## PVR, Poliovirus receptor in Sus scrofa

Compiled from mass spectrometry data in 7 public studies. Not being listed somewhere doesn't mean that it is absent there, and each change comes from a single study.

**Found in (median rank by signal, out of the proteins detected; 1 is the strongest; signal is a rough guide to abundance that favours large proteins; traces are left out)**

* IPEC-J2 cells	#750 of 2000 (1 study)
* anterior pituitary cells	#1500 of 6400 (1 study)
* IPEC-J2 cells (Sus scrofa with Salmonella enterica)	#1200 of 2100 (1 study)
* jejunum	#1600 of 3500 (1 study)
* duodenum	#1700 of 3500 (1 study)
* ileum	#1800 of 3300 (1 study)
* stomach pylorus	#2000 of 3000 (1 study)
* distal colon	#2200 of 3200 (1 study)
* pancreatic ductal organoids	#3500 of 8300 (1 study)
* endometrium	#2800 of 5100 (1 study)
* right atrium	#3100 of 5200 (1 study)
* pancreas	#3800 of 6900 (1 study)
* left ventricle	#3300 of 5000 (1 study)
* left atrium	#3400 of 5200 (1 study)